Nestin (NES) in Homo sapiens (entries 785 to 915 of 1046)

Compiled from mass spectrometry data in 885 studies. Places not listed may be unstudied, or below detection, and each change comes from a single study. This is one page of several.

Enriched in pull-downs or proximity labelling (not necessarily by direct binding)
FLAG-SCRIB pull-down vs control pull-down, in anti-FLAG pull-downs from human HEK293T cells: 43× (n=9)
lysosomal APEX2 (LAMP1) vs cytosolic APEX2 (NES), in streptavidin pull-downs of APEX2-biotinylated proteins from human HEK293T cells: 4.1× (n=3)
anti-G9a pull-down vs control IgG pull-down, in immunoprecipitates from human induced pluripotent stem cells: quantified only in G9a IP (n=3, technical repeats)
PRPF6 pull-down vs no-antibody control, in immunoprecipitates from iPSC-derived human neural stem cells (day 15): 4.9× (n=4)
CDK5RAP2 pull-down vs no-antibody control, in centrosome-bait immunoprecipitates from iPSC-derived human neurons (day 40): quantified only in CDK5RAP2 (n=4)
IFNAR1-TurboID vs Lyn11-GFP-TurboID, both with IFN-α2 for 20 min, in streptavidin pull-downs of biotinylated proteins from human MRC-5/hTERT lung fibroblasts expressing TurboID fusions: 5.5× (n=3)
IFNAR1-TurboID vs Lyn11-GFP-TurboID, both with IFN-α2 for 60 min, in streptavidin pull-downs of biotinylated proteins from human MRC-5/hTERT lung fibroblasts expressing TurboID fusions: 56× (n=3)
IFNAR2-TurboID vs Lyn11-GFP-TurboID, both with IFN-α2 for 20 min, in streptavidin pull-downs of biotinylated proteins from human MRC-5/hTERT lung fibroblasts expressing TurboID fusions: 31× (n=3)
IFNAR2-TurboID vs Lyn11-GFP-TurboID, both with IFN-α2 for 60 min, in streptavidin pull-downs of biotinylated proteins from human MRC-5/hTERT lung fibroblasts expressing TurboID fusions: 180× (n=3)
Ac4GalNAz-labelled pull-down vs vehicle (DMSO) pull-down, in streptavidin pull-downs of newly synthesized extracellular matrix proteins from human NCI-H358 lung carcinoma cells grown in decellularized rat lung scaffolds: quantified only in scaffold Ac4GalNAz (n=3)
HA-NPHP4 wild-type pull-down vs HA-GFP alone, in anti-HA pull-downs from human SK-N-BE2 neuroblastoma cells expressing HA-tagged proteins: 2.7× (n=4)
HA-NPHP4 S862N pull-down vs HA-GFP alone, in anti-HA pull-downs from human SK-N-BE2 neuroblastoma cells expressing HA-tagged proteins: 3.1× (n=4)
CDIPTOSP RNA pull-down vs control pull-down, in RNA pull-downs from human SKOV3 ovarian cancer cell lysate: 3.5× (n=2)
APEX2-ULK1 wild type vs APEX2 alone, both tethered to mitochondria, in APEX2 proximity-labelling streptavidin pull-downs from human U2OS Flp-In T-REx cells expressing mitochondria-anchored FRB-FIS1: 4× (n=3)
APEX2-ULK1-K46I vs APEX2 alone, both tethered to mitochondria, in APEX2 proximity-labelling streptavidin pull-downs from human U2OS Flp-In T-REx cells expressing mitochondria-anchored FRB-FIS1: 5.4× (n=3)

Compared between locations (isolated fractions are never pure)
primary adipocytes vs stromal vascular fraction, in Homo sapiens: 10× lower (n=7)
immune-enriched vs tumor-enriched cellular neighborhood, in archival FFPE triple-negative breast cancer tissue, laser-microdissected cellular neighborhoods: 3.3× higher (n=4)
crus II vs lobules I-IV, in Homo sapiens: 9.1× higher (n=5, technical repeats)
isolated cerebral vessels vs bulk cortical tissue, in cortical brain tissue of healthy adult humans: 11× higher (n=4)
DCX-YFP high vs DCX-YFP negative cells, time point 1, in FACS-sorted cells from human cerebral organoids carrying a DCX-YFP reporter: 4.8× lower (n=3)
cortical plate vs ventricular zone, in microdissected layers of human developing neocortex: 9.2× lower (n=4, technical repeats)
dorsal subventricular zone vs cerebral cortex, in formalin-fixed paraffin-embedded mid-gestation human fetal brain tissue (14-16 gestational weeks): 7.5× higher (n=6)
embryonic stem cells vs foreskin fibroblasts, in Homo sapiens: 2.4× lower (n=3)
epithelium overlying fibroblastic foci vs IPF alveoli, in laser-capture microdissected formalin-fixed lung tissue from humans: 5.1× lower (n=11)
fibroblasts vs embryonic stem cells, in Homo sapiens: 5.6× lower (n=3)
fibroblastic foci vs IPF alveoli, in laser-capture microdissected formalin-fixed lung tissue from humans: 2.2× lower (n=12)
nuclear vs cytoplasmic fraction, mock-infected, in Homo sapiens foreskin fibroblasts: 120× higher (n=3)
HBMEC/ciB vs hCMEC/D3 plasma membrane, in Homo sapiens plasma membrane: 17× higher (n=3)
immortalized HCMEC/D3 cells vs primary HBMVEC, in Homo sapiens: 37× lower (n=3)
nuclear fraction vs cytoplasmic fraction, in Homo sapiens HEK293F cells: 17× higher (n=4)
microsomes vs cell lysate, in human HEK293T cells expressing cleavable epitope-tagged REEP5: 2.3× higher (n=3)
HepG2 cells vs PH5CH hepatocytes, in Homo sapiens: 2.3× lower (n=3)
HLE cells vs PH5CH hepatocytes, in Homo sapiens: 42× lower (n=3)
HT-29 cells vs iPSCs, in Homo sapiens: 15× lower (n=3)
HUVECs vs iPSCs, in Homo sapiens: 6.8× higher (n=3)
hiPS cells vs HEK293 cells, both carrying inducible KRAB-dCas9, in Homo sapiens: 23× higher (n=3)
KURAMOCHI vs OVSAHO cells, in Homo sapiens: 3.2× higher (n=6)
KURAMOCHI vs NIHOVCAR3 cells, in Homo sapiens: 2.7× higher (n=6)
KURAMOCHI vs CAOV3 cells, in Homo sapiens: 7× higher (n=6)
left atrium vs left ventricle, in human heart tissue biopsies from patients undergoing mitral valve surgery: 3.2× higher (n=3)
CD44-negative GLAST-negative oligodendrocyte-like cells vs CD44-positive GLAST-positive astrocyte-like cells, in sorted cells of the IDH1-mutant astrocytoma-derived line LGG275 after growth factor withdrawal: 2.4× lower (n=3)
nucleus vs whole cell input, in human neural stem cells: 1.9× lower (n=4)
nucleus vs cytosol, in human neural stem cells: 2× lower (n=4)
hSYN1::dTomato+ neurons vs SOX2::EGFP+ progenitors at day 40, in Homo sapiens: 4.5× lower (n=3)
hSYN1::dTomato+ neurons vs SOX2::EGFP+ progenitors at day 60, in Homo sapiens: 3.8× lower (n=3)
hSYN1::dTomato+ neurons vs SOX2::EGFP+ progenitors at day 90, in Homo sapiens: 3× lower (n=3)
hSYN1::dTomato+ neurons vs SOX2::EGFP+ progenitors at day 120, in Homo sapiens: 2.2× lower (n=3)
stroma vs tumor epithelium, in Homo sapiens: 2× higher (n=15)
PC3 vs 22RV1 cells, both vehicle controls in full medium, in Homo sapiens: 4× higher (n=2)
RKO cells vs iPSCs, in Homo sapiens: 13× lower (n=3)
small extracellular vesicles vs cell lysate, in human SW480 colorectal cancer cells: quantified only in SW480 lysate (n=3)
small membrane-bound remnants vs cell lysate, in human SW480 colorectal cancer cells: 45× lower (n=3)
extruded nanovesicles vs whole cell lysate, in Homo sapiens trophectoderm stem cells: 3.7× lower (n=5)
extracellular vesicles vs whole cell lysate, in Homo sapiens trophectoderm stem cells: 150× lower (n=6)

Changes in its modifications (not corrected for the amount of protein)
K120 acetylation (P48681): HDAC2 knockout with catalytically inactive HDAC2 vs wild type, in human HAP1 cells: 1.6× higher (n=3)
K120 acetylation (P48681): HDAC3 knockout with catalytically inactive HDAC3 vs wild type, in human HAP1 cells: 3.4× higher (n=3)
K1605 acetylation (P48681): HDAC3 knockout with catalytically inactive HDAC3 vs wild type, in human HAP1 cells: 1.6× higher (n=3)
K259 acetylation (P48681): HDAC2 knockout with catalytically inactive HDAC2 vs wild type, in human HAP1 cells: 1.6× higher (n=3)
K259 acetylation (P48681): HDAC3 knockout with catalytically inactive HDAC3 vs wild type, in human HAP1 cells: 3.5× higher (n=3)
K543 acetylation (P48681): HDAC3 knockout with catalytically inactive HDAC3 vs wild type, in human HAP1 cells: 2× higher (n=3)
K543 ubiquitylation (GlyGly on lysine) (P48681): atrial fibrillation vs sinus rhythm, in left atrial appendage tissue of patients undergoing cardiac valve surgery: 1.9× higher (n=3)
K591 acetylation (P48681): HDAC3 knockout with catalytically inactive HDAC3 vs wild type, in human HAP1 cells: 2.8× higher (n=3)
K74 acetylation (P48681): MS-275 (3 µM, 24 h) vs untreated, in human HAP1 cells: 1.5× higher (n=3)
K74 acetylation (P48681): catalytically inactive HDAC2 transgene vs wild type, in human HAP1 cells: 1.5× lower (n=3)
K74 acetylation (P48681): HDAC3 knockout with catalytically inactive HDAC3 vs wild type, in human HAP1 cells: 3.3× higher (n=3)
K742 acetylation (P48681): HDAC3 knockout with catalytically inactive HDAC3 vs wild type, in human HAP1 cells: 2.3× higher (n=3)
K808 acetylation (P48681): MS-275 (3 µM, 24 h) vs untreated, in human HAP1 cells: 1.4× higher (n=3)
K808 acetylation (P48681): HDAC3 knockout with catalytically inactive HDAC3 vs wild type, in human HAP1 cells: 3.1× higher (n=3)
K925 ubiquitylation (GlyGly on lysine) (P48681): atrial fibrillation vs sinus rhythm, in left atrial appendage tissue of patients undergoing cardiac valve surgery: 2.5× higher (n=3)
S1016 phosphorylation (P48681): 2 µM rosiglitazone vs solvent control, in differentiated human SGBS adipocytes at day 12: 6.7× lower (n=4)
S1016 phosphorylation (P48681): 4 days vs 0 min of differentiation, in human pluripotent stem cells differentiating into cerebral organoids: 2.9× higher (n=4)
S1016 phosphorylation (P48681): 8 days vs 0 min of differentiation, in human pluripotent stem cells differentiating into cerebral organoids: 3.5× higher (n=4)
S1030 phosphorylation (P48681): vvDD-IL2 vaccinia virus infection vs mock, in human PANC-1 pancreatic carcinoma cells: 1.4× higher (n=4)
S1030 phosphorylation (P48681): 4 days vs 0 min of differentiation, in human pluripotent stem cells differentiating into cerebral organoids: 2.1× higher (n=4)
S1030 phosphorylation (P48681): 8 days vs 0 min of differentiation, in human pluripotent stem cells differentiating into cerebral organoids: 2.1× higher (n=4)
S1128 phosphorylation (P48681): 4 days vs 0 min of differentiation, in human pluripotent stem cells differentiating into cerebral organoids: 1.8× higher (n=4)
S1128 phosphorylation (P48681): 8 days vs 0 min of differentiation, in human pluripotent stem cells differentiating into cerebral organoids: 1.5× higher (n=4)
S1175 phosphorylation (P48681): 4 days vs 0 min of differentiation, in human pluripotent stem cells differentiating into cerebral organoids: 3.4× higher (n=4)
S1175 phosphorylation (P48681): 8 days vs 0 min of differentiation, in human pluripotent stem cells differentiating into cerebral organoids: 2.6× higher (n=4)
S1175 phosphorylation (P48681): 10 µM L41 (72 h) vs untreated, in human U251 glioblastoma cells: 2.6× lower (n=4)
S1347 phosphorylation (P48681): brigatinib (2.5 µM, 24 h) vs untreated, in human OVCAR-8 ovarian cancer cells: 1.9× lower (n=3)
S1347 phosphorylation (P48681): 1 day vs 0 min of differentiation, in human pluripotent stem cells differentiating into cerebral organoids: 1.3× higher (n=4)
S1347 phosphorylation (P48681): 4 days vs 0 min of differentiation, in human pluripotent stem cells differentiating into cerebral organoids: 5.2× higher (n=4)
S1347 phosphorylation (P48681): 8 days vs 0 min of differentiation, in human pluripotent stem cells differentiating into cerebral organoids: 4.2× higher (n=4)
S1409 phosphorylation (P48681): DYRK1B-SFB overexpression (doxycycline, 36 h) vs DYRK1B control line, in human RPE1 epithelial cells: 2.6× lower (n=2)
S1418 phosphorylation (P48681): ETC-159 (56 h) vs vehicle, in orthotopic xenograft tumours of human HPAF-II pancreatic cancer cells in NSG mice: 2.1× lower (n=5)
S1442 phosphorylation (P48681): 10% serum (10 min) vs untreated, in human ML-1 cells: 4.7× higher (n=4)
S1452 phosphorylation (P48681): kinase-dead DYRK1A(K188R)-SFB vs wild-type DYRK1A-SFB overexpression, in human RPE-1 retinal pigment epithelial cells: 2.2× higher (n=4)
S1492 phosphorylation (P48681): Humanin (200 nM, 12 h) vs untreated, in patient-derived glioblastoma stem-like cells grown in culture: 2.9× higher (n=3)
S1521 phosphorylation (P48681): 4 days vs 0 min of differentiation, in human pluripotent stem cells differentiating into cerebral organoids: 2.7× higher (n=4)
S1521 phosphorylation (P48681): 8 days vs 0 min of differentiation, in human pluripotent stem cells differentiating into cerebral organoids: 2.1× higher (n=4)
S1521 phosphorylation (P48681): 10 µM L41 (72 h) vs untreated, in human U251 glioblastoma cells: 2.4× lower (n=4)
S1577 phosphorylation (ENSP00000357206_p.V130A): BRAF inhibitor-resistant vs sensitive A375 cells, in human A375 melanoma cells: 66× lower (n=3)
S1577 phosphorylation (P48681): 4 days vs 0 min of differentiation, in human pluripotent stem cells differentiating into cerebral organoids: 2.9× higher (n=4)
S1577 phosphorylation (P48681): 8 days vs 0 min of differentiation, in human pluripotent stem cells differentiating into cerebral organoids: 3.6× higher (n=4)
S1577 phosphorylation (P48681): 10 µM L41 (72 h) vs untreated, in human U251 glioblastoma cells: 1.8× lower (n=4)
S311 phosphorylation (P48681): 10% serum (10 min) vs untreated, in human cardiac myocytes (HCM) in culture: 11× lower (n=4)
S311 phosphorylation (P48681): 10% serum (10 min) vs untreated, in human ML-1 cells: 2.1× lower (n=4)
S311 phosphorylation (P48681): vvDD-IL2 vaccinia virus infection vs mock, in human PANC-1 pancreatic carcinoma cells: 1.7× lower (n=4)
S311 phosphorylation (P48681): 1 day vs 0 min of differentiation, in human pluripotent stem cells differentiating into cerebral organoids: 1.4× higher (n=4)
S311 phosphorylation (P48681): 4 days vs 0 min of differentiation, in human pluripotent stem cells differentiating into cerebral organoids: 4.7× higher (n=4)
S311 phosphorylation (P48681): 8 days vs 0 min of differentiation, in human pluripotent stem cells differentiating into cerebral organoids: 6.5× higher (n=4)
S320 phosphorylation (P48681): cisplatin for 24 h vs untreated, V5-CT45 cells, in human OVCAR5 ovarian cancer cells: 2.5× lower (n=4)
S320 phosphorylation (P48681): 4 days vs 0 min of differentiation, in human pluripotent stem cells differentiating into cerebral organoids: 4.8× higher (n=4)
S320 phosphorylation (P48681): 8 days vs 0 min of differentiation, in human pluripotent stem cells differentiating into cerebral organoids: 7.1× higher (n=4)
S323 phosphorylation (P48681): 4 days vs 0 min of differentiation, in human pluripotent stem cells differentiating into cerebral organoids: 5.5× higher (n=4)
S323 phosphorylation (P48681): 8 days vs 0 min of differentiation, in human pluripotent stem cells differentiating into cerebral organoids: 7.6× higher (n=4)
S325 phosphorylation (P48681): vvDD-IL2 vaccinia virus infection vs mock, in human PANC-1 pancreatic carcinoma cells: 1.7× lower (n=4)
S325 phosphorylation (P48681): DYRK1A(WT)-SFB overexpression vs parental, in human RPE-1 retinal pigment epithelial cells: 2.6× lower (n=4)
S325 phosphorylation (P48681): kinase-dead DYRK1A(K188R)-SFB vs wild-type DYRK1A-SFB overexpression, in human RPE-1 retinal pigment epithelial cells: 3.2× higher (n=4)
S325 phosphorylation (P48681): 1 day vs 0 min of differentiation, in human pluripotent stem cells differentiating into cerebral organoids: 1.9× higher (n=4)
S325 phosphorylation (P48681): 4 days vs 0 min of differentiation, in human pluripotent stem cells differentiating into cerebral organoids: 10× higher (n=4)
S325 phosphorylation (P48681): 8 days vs 0 min of differentiation, in human pluripotent stem cells differentiating into cerebral organoids: 12× higher (n=4)
S325 phosphorylation (P48681): 10 µM L41 (72 h) vs untreated, in human U251 glioblastoma cells: 1.9× lower (n=4)
S325 phosphorylation (P48681): 10 µM ALGERNON (72 h) vs untreated, in human U251 glioblastoma cells: 1.9× higher (n=4)
S352 phosphorylation (P48681): monkeypox virus infection (24 h) vs mock, in human foreskin fibroblast HFF-1 cells: 4.9× higher (n=5)
S352 phosphorylation (P48681): 10% serum (10 min) vs untreated, in human ML-1 cells: 1.9× lower (n=4)
S352 phosphorylation (P48681): vvDD-IL2 vaccinia virus infection vs mock, in human PANC-1 pancreatic carcinoma cells: 1.4× higher (n=4)
S352 phosphorylation (P48681): 2 µM rosiglitazone vs solvent control, in differentiated human SGBS adipocytes at day 12: 2.5× higher (n=4)
S358 phosphorylation (P48681): 10% serum (10 min) vs untreated, in human cardiac myocytes (HCM) in culture: 2.3× higher (n=4)
S358 phosphorylation (P48681): monkeypox virus infection (24 h) vs mock, in human foreskin fibroblast HFF-1 cells: 2.5× higher (n=5)
S358 phosphorylation (P48681): vvDD-IL2 vaccinia virus infection vs mock, in human PANC-1 pancreatic carcinoma cells: 1.8× higher (n=4)
S398 phosphorylation (P48681): 10% serum (10 min) vs untreated, in human ML-1 cells: 4.4× lower (n=4)
S398 phosphorylation (P48681): LB-100 (4 µM, 12 h) vs untreated, in human SW-480 colorectal adenocarcinoma cells: 2× higher (n=4)
S398 phosphorylation (P48681): 10 µM ALGERNON (72 h) vs untreated, in human U251 glioblastoma cells: 2.7× higher (n=4)
S459 phosphorylation (ENSP00000357206_p.V130A): BRAF inhibitor-resistant vs sensitive A375 cells, in human A375 melanoma cells: 13× lower (n=3)
S459 phosphorylation (P48681): 10% serum (10 min) vs untreated, in human cardiac myocytes (HCM) in culture: 1.8× higher (n=4)
S465 phosphorylation (P48681): 10% serum (10 min) vs untreated, in human ML-1 cells: 21× lower (n=4)
S471 phosphorylation (P48681): CT45 siRNA vs control siRNA, carboplatin, in human 59M ovarian cancer cells: 1.9× higher (n=4)
S471 phosphorylation (ENSP00000357206_p.V130A): BRAF inhibitor-resistant vs sensitive A375 cells, in human A375 melanoma cells: 30× lower (n=3)
S471 phosphorylation (P48681): MRTX1257 (24 h) vs DMSO, in human NCI-H358 lung cancer cells: 1.4× lower (n=4)